== Proteins co-purifying with Strep-tagged CD6 from pervanadate-treated mouse CD4+ T cells ==

Pervanadate inhibits protein tyrosine phosphatases, so tyrosine phosphorylation builds up strongly and broadly in treated cells. Primary CD4+ T cells from C57BL/6 mice, with endogenous CD6 carrying a CRISPR-inserted Twin-Strep-tag, were expanded in culture and treated with pervanadate for 5 minutes. CD6 complexes were then affinity-purified on Strep-Tactin beads. Untagged wild-type cells treated the same way serve as the control.

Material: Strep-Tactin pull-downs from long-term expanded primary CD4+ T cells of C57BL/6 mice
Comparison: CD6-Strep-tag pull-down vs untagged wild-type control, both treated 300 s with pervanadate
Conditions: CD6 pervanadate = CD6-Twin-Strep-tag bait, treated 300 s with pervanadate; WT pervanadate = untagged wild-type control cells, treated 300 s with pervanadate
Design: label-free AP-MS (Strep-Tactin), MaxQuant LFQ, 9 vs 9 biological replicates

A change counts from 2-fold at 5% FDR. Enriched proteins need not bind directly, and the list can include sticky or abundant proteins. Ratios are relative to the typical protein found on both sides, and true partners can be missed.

Of 637 proteins tested, 30 were enriched.

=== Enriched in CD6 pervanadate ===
Cd6 (T-cell differentiation antigen CD6): 6800-fold; Lcp2 (Lymphocyte cytosolic protein 2): 230-fold; Ubash3a (Ubiquitin-associated and SH3 domain-containing protein A): 190-fold; Grap2 (GRB2-related adaptor protein 2): 71-fold; Inpp5d (Phosphatidylinositol 3,4,5-trisphosphate 5-phosphatase 1): 64-fold; Zap70 (Tyrosine-protein kinase ZAP-70): 60-fold; Grb2 (Growth factor receptor-bound protein 2): 29-fold; Alcam (CD166 antigen): 19-fold; Rasal3 (RAS protein activator like-3): 13-fold; Eno1 (Alpha-enolase): 7-fold; Pkm (Pyruvate kinase PKM): 5.4-fold; Pgk1 (Phosphoglycerate kinase 1): 4.5-fold; Ldha (L-lactate dehydrogenase A chain): 4-fold; Dnm2 (Dynamin-2): 3.1-fold; Anxa6 (Annexin A6): 3-fold; Hsp90b1 (Endoplasmin): 3-fold; Pfkp (ATP-dependent 6-phosphofructokinase, platelet type): 3-fold; Csnk2a1 (Casein kinase II subunit alpha): 2.7-fold; Lgals1 (Galectin-1): 2.7-fold; Cfl1 (Cofilin-1): 2.6-fold; Stat3 (Signal transducer and activator of transcription 3): 2.5-fold; Cd5 (T-cell surface glycoprotein CD5): 2.5-fold; Copa (Coatomer subunit alpha): 2.5-fold; Rps17 (Small ribosomal subunit protein eS17): 2.4-fold; Arhgap45 (Rho GTPase-activating protein 45): 2.4-fold; Rap1a (Ras-related protein Rap-1A): 2.3-fold; Plekha2 (Pleckstrin homology domain-containing family A member 2): 2.2-fold.

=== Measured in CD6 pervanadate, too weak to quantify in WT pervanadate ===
Grk6 (G protein-coupled receptor kinase 6): 9/9 replicates; Vav1 (Proto-oncogene vav): 9/9 replicates; Snx18 (Sorting nexin-18): 8/9 replicates.

Under strong tyrosine phosphorylation, CD6 co-purifies with positive regulators of T cell activation, including SLP-76, GADS, ZAP-70 and GRB2, and with the negative regulator UBASH3A (STS-2). VAV1 was detected only in the tagged pull-downs. The glycolytic enzymes enolase, pyruvate kinase, PGK1 and LDHA show modest enrichment; they are abundant cytosolic proteins and may represent weaker, less specific binding. The 9 samples in each group are triplicate LC-MS runs of three biological experiments, so they are not 9 independent replicates.